== PPP2R3A Serine/threonine-protein phosphatase 2A regulatory subunit B'' subunit alpha, Homo sapiens [Q06190] ==

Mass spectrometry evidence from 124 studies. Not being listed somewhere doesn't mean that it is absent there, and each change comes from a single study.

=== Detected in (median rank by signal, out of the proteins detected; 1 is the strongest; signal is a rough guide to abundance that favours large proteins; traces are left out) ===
  renal proximal tubular epithelial cells (Homo sapiens with BK polyomavirus)	no. 960 of 7500 (1 study)
  renal proximal tubular epithelial cells	no. 1000 of 7500 (1 study)
  skeletal muscle fibers	no. 980 of 2800 (2 studies, 960 to 1000)
  UPMM3 cells	no. 1200 of 3200 (1 study)
  cardiac organoids	no. 1800 of 6600 (1 study)
  TIG-3 cells	no. 2000 of 6700 (1 study)
  fibroblasts (Homo sapiens with Murine respirovirus)	no. 2100 of 7300 (1 study)
  UPMM2 cells	no. 1400 of 3000 (1 study)
  bone marrow mesenchymal stem cells	no. 2200 of 7100 (1 study)
  blastocyst	no. 2200 of 5800 (1 study)
  skeletal muscle	no. 2100 of 5100 (1 study)
  germinal vesicle oocytes	no. 2300 of 6000 (1 study)
  MEL202 R625G-DEG cells	no. 2700 of 7900 (1 study)
  soleus muscle	no. 2100 of 4700 (2 studies, 2000 to 2200)
  urothelial cells	no. 2700 of 7500 (1 study)
  LM2 cells	no. 2700 of 7400 (1 study)
  giant cell tumor of bone cells	no. 2700 of 7000 (1 study)
  Calu-3 cells (Homo sapiens with Severe acute respiratory syndrome coronavirus 2)	no. 2800 of 7500 (2 studies, 2600 to 2900)
  urothelial cells (Homo sapiens with BK polyomavirus)	no. 2800 of 7500 (1 study)
  ARPE-19 cells	no. 3000 of 8300 (1 study)
  placenta barrier model	no. 2800 of 7000 (1 study)
  MRC-5 cells (Homo sapiens with Simian adenovirus Y25 with Severe acute respiratory syndrome coronavirus 2)	no. 2700 of 5900 (1 study)
  1BR3-hTERT cells	no. 3000 of 7400 (1 study)
  HFFF-TERT fibroblasts	no. 3000 of 6900 (2 studies, 2700 to 3200)
  osteosarcoma cells	no. 3000 of 7100 (1 study)
  HFFF-TERT fibroblasts (Homo sapiens with Vaccinia virus)	no. 3000 of 6900 (2 studies, 2800 to 3200)
  MRC-5 cells	no. 2800 of 5900 (1 study)
  hTERT RPE-1 cells	no. 3400 of 7800 (2 studies, 2900 to 3900)
  HFFF-TERT fibroblasts (Homo sapiens with human cytomegalovirus)	no. 3000 of 5800 (1 study)
  NCI-H292 cells	no. 3100 of 6000 (1 study)
  MDA-MB-231 cells	no. 3600 of 7700 (5 studies, 2800 to 6000)
  osteoblasts	no. 3500 of 7100 (1 study)
  SUM159PT cells	no. 3600 of 7200 (1 study)
  kidney tubular epithelial cells	no. 4100 of 9200 (1 study)
  T47D cells	no. 3300 of 5800 (2 studies, 3100 to 3400)
  heart	no. 2800 of 4200 (1 study)
  SK-OV-3 cells	no. 2700 of 3900 (1 study)
  foreskin fibroblasts	no. 3700 of 7200 (1 study)
  BT-549 cells	no. 3400 of 5900 (2 studies, 3300 to 3400)
  left ventricle	no. 3500 of 6100 (2 studies, 3400 to 3500)
  D283 Med cells	no. 4300 of 9600 (1 study)
  HFFF-TERT fibroblasts (Homo sapiens with Human betaherpesvirus 5)	no. 3700 of 7000 (2 studies, 3600 to 3800)
  BJ-5ta cells	no. 3600 of 6400 (1 study)
  GP2d cells	no. 3600 of 6200 (1 study)
  HEK293T cells	no. 4100 of 8300 (2 studies, 1800 to 6400)
  HepG2 cells	no. 4100 of 8200 (1 study)
  right atrium	no. 3300 of 5200 (1 study)
  HT-1080 cells	no. 4400 of 8500 (2 studies, 3900 to 4900)
  mesenchymal stem cells	no. 4000 of 6900 (2 studies, 2900 to 5000)
  interventricular septum	no. 3600 of 5400 (1 study)
  NCI-H1568 cells	no. 4100 of 7200 (1 study)
  mesangial cells	no. 4000 of 6800 (1 study)
  2-cell embryo	no. 3800 of 6100 (1 study)
  SK-MEL-28 cells	no. 5100 of 11000 (1 study)
  T24 cells	no. 4400 of 7700 (2 studies, 2800 to 5900)
  embryonic stem cells	no. 4800 of 9000 (3 studies, 3700 to 5700)
  K029A cells	no. 4100 of 6600 (1 study)
  embryoid bodies	no. 4300 of 7200 (1 study)
  GAMG cells	no. 4300 of 7000 (2 studies)
  1321N1 cells	no. 5500 of 11000 (1 study)
  SKOV3-IP1 cells	no. 4200 of 6300 (1 study)
  A-498 cells	no. 4600 of 7400 (1 study)
  LS180 cells	no. 5700 of 11000 (1 study)
  BT-474 cells	no. 4700 of 7300 (2 studies, 3100 to 6200)
  head and neck squamous cell carcinoma tumor	no. 5200 of 9200 (1 study)
  U-87 MG cells	no. 4700 of 7400 (1 study)
  A375 cells	no. 4900 of 8000 (3 studies, 4200 to 4900)
  U2OS cells	no. 4900 of 7700 (4 studies, 3800 to 5800)
  RCC4 cells	no. 4400 of 6300 (1 study)
  SK-MEL-147 cells	no. 5000 of 8000 (1 study)
  OECM-1 cells	no. 4600 of 6700 (1 study)
  MDA-MB-468 cells	no. 6000 of 11000 (1 study)
  iPSC-derived astrocytes (Homo sapiens with JC polyomavirus)	no. 5000 of 7600 (1 study)
  glioblastoma cells	no. 4900 of 7200 (1 study)
  melanoma cells	no. 5000 of 7400 (1 study)
  A2780 cells	no. 5000 of 7300 (1 study)
  induced pluripotent stem cells	no. 5200 of 7700 (6 studies, 4400 to 5300)
  HEK293 cells	no. 6200 of 11000 (1 study)
  H441 cells	no. 5200 of 7700 (2 studies, 5100 to 5300)
  SH-SY5Y cells	no. 5800 of 9500 (2 studies, 5500 to 6000)
  HaCaT cells	no. 5600 of 9000 (2 studies, 5500 to 5800)
  IMR-90 cells	no. 5200 of 7500 (1 study)
  trophectoderm-like cells	no. 5600 of 8600 (1 study)
  HCT116 cells	no. 5800 of 9000 (3 studies, 1500 to 7200)
  iPSC-derived cardiomyocytes	no. 5700 of 8600 (2 studies, 4200 to 7200)
  colorectal tumor	no. 6300 of 10000 (1 study)
  lentoid bodies	no. 5900 of 8700 (1 study)
  PC-3 cells	no. 6200 of 9000 (1 study)
  prostate cancer cells	no. 6600 of 9600 (1 study)
  Huh7 cells	no. 7100 of 11000 (1 study)

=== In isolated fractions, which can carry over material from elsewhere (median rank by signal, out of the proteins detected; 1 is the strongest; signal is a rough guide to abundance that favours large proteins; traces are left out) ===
  fibroblasts, cytosol	no. 930 of 6100 (1 study)
  fibroblasts, cytosol (Homo sapiens with Murine respirovirus)	no. 930 of 5900 (1 study)

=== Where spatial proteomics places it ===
  cytosol	U2OS cells, HEK293 cells, SGBS preadipocytes
  actin cytoskeleton, cytosol	HEK293 cells
  cytosol, including cytoskeleton	NCI-H322 cells

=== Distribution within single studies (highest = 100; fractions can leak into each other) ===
  central nervous system cancer cell lines 100, pleura cancer cell lines 100, kidney cancer cell lines 87, breast cancer cell lines 80, down to haematopoietic and lymphoid cancer cell lines 27
  HCC70 cells 100, HCC1937 cells 96, HCC1569 cells 81, BT-549 cells 70, down to LCC2 cells 39
  foreskin fibroblasts 100, embryoid bodies 66, induced pluripotent stem cells 51

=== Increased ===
  third trimester vs first trimester, unassisted conception, in blood plasma of women with a live birth after infertility: 3.3-fold (n=4)
  gefitinib-resistant HCC827/GR vs parental HCC827, in human HCC827 lung adenocarcinoma cells: 2.7-fold (n=3)
  chronic heat stress 39 °C for 1 day vs 37 °C, Hsp90α knockout, in human HEK293T cells: 2.2-fold (n=3)
  induced hepatocytes vs iPSCs, both control, in induced hepatocytes differentiated from human iPSCs in culture vs human induced pluripotent stem cells: 1.6-fold (n=5)
  48 h after enzymatic dissociation vs undissociated monolayer, in human induced pluripotent stem cell-derived retinal pigment epithelium monolayers: 1.4-fold (n=3)

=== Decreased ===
  6 Gy irradiation (48 h) vs untreated, in PBRM1 knockout cells, in human 1BR3-hTERT immortalized fibroblasts: 1.4-fold (n=2)
  thalidomide-degrader-resistant vs parental, in human A1847 ovarian cancer cells: 1.8-fold (n=4)
  cortical organoids (IDMA medium) vs undifferentiated iPSCs, in 10-week cortical organoids differentiated from human induced pluripotent stem cells vs human induced pluripotent stem cells (UCLiOO017-A-1 line): quantified only in iPSC (n=3)
  14 days of differentiation (PBS) vs undifferentiated, in human neural stem cells differentiated in culture for 14 days vs human neural stem cells in culture: 1.8-fold (n=3)
  miR-34a vs negative control siRNA, in human HEK293T cells: 1.6-fold (n=5)
  abasic-modified miR-34a vs negative control siRNA, in human HEK293T cells: 1.6-fold (n=5)
  PSTK knockout vs wild type, both treated with BSO, in human HT-1080 cells: 2.2-fold (n=5)
  DMAG-17 (3 days) vs untreated, in proliferative early-passage human IMR90 lung fibroblasts: 1.6-fold (n=3)
  serum starvation (0.01% FBS, 1 day) vs complete medium, in proliferative early-passage human IMR90 lung fibroblasts: 1.6-fold (n=3)
  Ngn2-induced neurons (18 days) vs hiPSCs, in human hiPSC-derived Ngn2-induced neurons vs human hiPSCs: 1.9-fold (n=2)
  day 12 vs day 0 of neuronal differentiation, in H9 human embryonic stem cells differentiating into induced neurons by NGN2 induction: 1.3-fold (n=2)
  long-term estrogen-deprived (LTED) vs parental, both serum-starved and unstimulated, in human MCF7 breast cancer cells: quantified only in parental 0 min (n=3)
  tamoxifen-resistant (TAMR) vs parental, both serum-starved and unstimulated, in human MCF7 breast cancer cells: 2-fold (n=3)
  long-term estrogen-deprived (LTED) cells in their own estrogen-free medium vs parental cells in normal medium, in human MCF7 breast cancer cells: quantified only in parental (n=3)
  tamoxifen-resistant (TAMR) cells with 4-hydroxytamoxifen vs parental cells in normal medium, in human MCF7 breast cancer cells: 1.6-fold (n=3)
  palbociclib (7 days) vs DMSO, in serum-containing medium, in human MDA-MB-231 breast cancer cells: 1.4-fold (n=2)
  IFN-γ (48 h) vs no IFN-γ, both with PTP4A1 siRNA, in human NCI-H1944 lung adenocarcinoma cells: 1.4-fold (n=3)
  day 59 duct-like organoids vs day 13 pancreatic progenitors, in pancreatic cells differentiated in vitro from human embryonic stem cell line HUES8: 1.6-fold (n=3)
  10 µM TBBPA vs DMSO (8 days), in in vitro differentiated human SGBS adipocytes: 1.6-fold (n=4)

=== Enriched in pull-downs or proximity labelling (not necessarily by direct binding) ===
  miniTurbo-NEDD4-1 proximity labeling vs miniTurbo alone, in streptavidin pull-downs of biotinylated proteins from human T-REx Flp-In HEK293 cells expressing Flag-miniTurbo: 15-fold (n=2)
  EGFP-MAST1 truncation mast27 pull-down vs EGFP alone, in GFP-Trap pull-downs from human HEK293 cells overexpressing EGFP-tagged constructs: 15-fold (n=3)
  EGFP-MAST1 truncation mast116 pull-down vs EGFP alone, in GFP-Trap pull-downs from human HEK293 cells overexpressing EGFP-tagged constructs: 18-fold (n=3)
  EGFP-MAST1 truncation mast168 pull-down vs EGFP alone, in GFP-Trap pull-downs from human HEK293 cells overexpressing EGFP-tagged constructs: 23-fold (n=3)
  BirA-TAZ pull-down vs BirA empty, in streptavidin BioID pull-downs from human LX-2 hepatic stellate cells: quantified only in BirA-TAZ (n=3)
  FLAG-GFP PPP2R1A pull-down vs FLAG-GFP alone, in FLAG-GFP tandem affinity purifications from human MCF10A cells: quantified only in MCF10A PPP2R1A (n=3)
  FLAG-GFP PPP2R1A pull-down vs FLAG-GFP alone, in FLAG-GFP tandem affinity purifications from human MDA-MB-231 cells: quantified only in MDA PPP2R1A (n=3)

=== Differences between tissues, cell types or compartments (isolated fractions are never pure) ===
  fibroblasts vs iPSCs, in Homo sapiens: 2-fold higher (n=3)
  foreskin fibroblasts vs H9 embryonic stem cells, in Homo sapiens: 1.7-fold higher (n=3)
  foreskin fibroblasts vs HS980 embryonic stem cells, in Homo sapiens: 1.6-fold higher (n=3)
  neurites vs somata, wild-type ZNF804A, in Homo sapiens iPSC-derived cortical neurons: 1.6-fold lower (n=5)

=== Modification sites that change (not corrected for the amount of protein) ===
  S181 phosphorylation (Q06190): okadaic acid vs untreated, in human retinal pigment epithelial cells: 2.2-fold lower (n=3)
  S181 phosphorylation (Q06190): LB-100 (4 µM, 12 h) vs untreated, in human SW-480 colorectal adenocarcinoma cells: quantified only in LB-100 (n=4)
  S505 phosphorylation (Q06190): 10% serum (10 min) vs untreated, in human HaCaT cells: 11-fold higher (n=4)
  S562 phosphorylation (Q06190): MRTX1257 (24 h) vs DMSO, in human NCI-H358 lung cancer cells: 2.4-fold lower (n=4)
  S562 phosphorylation (Q06190): MRTX1257 (72 h) vs DMSO, in human NCI-H358 lung cancer cells: 1.4-fold lower (n=4)
  S562 phosphorylation (Q06190): 500 nM HSND80 (4 h) vs DMSO, in human MDA-MB-231 breast cancer cells: 2-fold lower (n=4)
  S562 phosphorylation (Q06190): 500 nM HSND80 (24 h) vs DMSO, in human MDA-MB-231 breast cancer cells: 2.3-fold lower (n=4)
  S562 phosphorylation (Q06190): cisplatin for 24 h vs untreated, V5-CT45 cells, in human OVCAR5 ovarian cancer cells: 2-fold lower (n=4)
  S562 phosphorylation (Q06190): DYRK1A(WT)-SFB overexpression vs parental, in human RPE-1 retinal pigment epithelial cells: 1.3-fold lower (n=4)
  S562 phosphorylation (Q06190): kinase-dead DYRK1A(K188R)-SFB vs wild-type DYRK1A-SFB overexpression, in human RPE-1 retinal pigment epithelial cells: 1.5-fold higher (n=4)
  S562 phosphorylation (Q06190): MRTX1257 (24 h) vs DMSO, in human SW837 colorectal cancer cells: 1.4-fold lower (n=4)
  S686 phosphorylation (Q06190): 10% serum (10 min) vs untreated, in human HaCaT cells: 47-fold lower (n=4)
  S692 phosphorylation (Q06190): 10 µM ALGERNON (72 h) vs untreated, in human U251 glioblastoma cells: 1.6-fold lower (n=4)